Title: SET, SET nuclear proto-oncogene, Felis catus

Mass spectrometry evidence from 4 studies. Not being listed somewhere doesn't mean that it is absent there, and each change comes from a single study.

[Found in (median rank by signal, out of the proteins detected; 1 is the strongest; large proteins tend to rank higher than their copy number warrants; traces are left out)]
oocytes  #350 of 3200 (1 study)
blood serum  #550 of 1600 (1 study)
renal cortex  #1200 of 2600 (1 study)
renal medulla  #1200 of 2400 (1 study)
brain  #920 of 1300 (1 study)